Title: Femoral artery proteome of elderly versus juvenile female rhesus macaques

Femoral arteries were collected from female rhesus macaques ranging from about 3 to 27 years old, and whole-tissue proteomes were measured by label-free data-independent acquisition. This comparison sets animals aged 23 to 27 against 3-year-old juveniles. In macaques, the early twenties and later correspond to old age.

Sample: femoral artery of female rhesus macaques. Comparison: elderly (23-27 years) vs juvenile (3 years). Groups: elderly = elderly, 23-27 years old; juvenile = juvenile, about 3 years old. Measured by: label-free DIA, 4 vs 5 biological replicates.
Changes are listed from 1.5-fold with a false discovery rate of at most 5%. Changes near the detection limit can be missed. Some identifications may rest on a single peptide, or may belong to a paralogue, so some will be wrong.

Of 3614 proteins compared, 10 were higher and 4 lower in “elderly” than in “juvenile”.

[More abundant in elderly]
{"id": "EGK_11631", "protein": "Hepatocyte growth factor-like protein", "fold_change": "88×", "consistent_replicates": "3/3", "q": 0.02}
{"id": "EGK_05097", "protein": "Vitellogenin domain-containing protein", "fold_change": "16×", "consistent_replicates": "4/4", "q": 0.01}
{"id": "APCS", "protein": "Pentraxin family member", "fold_change": "12×", "consistent_replicates": "4/4", "q": 0.0003}
{"id": "A0A1D5Q635", "protein": "", "fold_change": "9.2×", "consistent_replicates": "4/4", "q": 0.01}
{"id": "A0A1D5RGM3", "protein": "", "fold_change": "3.8×", "consistent_replicates": "4/4", "q": 0.05}
{"id": "CILP", "protein": "Cartilage intermediate layer protein 1", "fold_change": "3.6×", "consistent_replicates": "4/4", "q": 0.04}
{"id": "CLU", "protein": "Clusterin", "fold_change": "2.9×", "consistent_replicates": "4/4", "q": 0.04}
{"id": "LOC711061", "protein": "Alcohol dehydrogenase 1B (class I), beta polypeptide", "fold_change": "2.6×", "consistent_replicates": "4/4", "q": 0.04}
{"id": "Srpx2", "protein": "Sushi repeat-containing protein SRPX2", "fold_change": "2.6×", "consistent_replicates": "4/4", "q": 0.04}
{"id": "RPS27A", "protein": "Ubiquitin-ribosomal protein eS31 fusion protein", "fold_change": "2.3×", "consistent_replicates": "4/4", "q": 0.04}

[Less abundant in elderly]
{"id": "DTX2", "description": "Protein deltex-2 isoform a", "fold_change": "6.1×", "consistent_replicates": "4/4", "q": 0.01}
{"id": "FBLN5", "description": "Fibulin-5", "fold_change": "4.4×", "consistent_replicates": "4/4", "q": 0.02}
{"id": "A0A1D5QJJ6", "description": "", "fold_change": "3.2×", "consistent_replicates": "4/4", "q": 0.04}
{"id": "COL5A3", "description": "Collagen type V alpha 3 chain", "fold_change": "3.1×", "consistent_replicates": "4/4", "q": 0.04}

Serum amyloid P component (a pentraxin) and clusterin both rise in older arteries. Both are known to accumulate in aged vessel walls and in amyloid and atherosclerotic deposits. Fibulin-5, which is needed for elastic fibre assembly, is lower in the elderly animals, in keeping with the age-related decline of arterial elastin.